Matrix-remodeling-associated protein 7 (MXRA7) in Gallus gallus

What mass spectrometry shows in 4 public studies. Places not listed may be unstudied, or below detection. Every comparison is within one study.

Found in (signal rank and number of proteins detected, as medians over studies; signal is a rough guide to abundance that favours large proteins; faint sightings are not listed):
* embryonic fibroblasts: rank 120 of 2300 (1 study)
* brain: rank 710 of 6300 (1 study)
* skeletal muscle: rank 590 of 1000 (1 study)
* liver: rank 3700 of 5300 (1 study)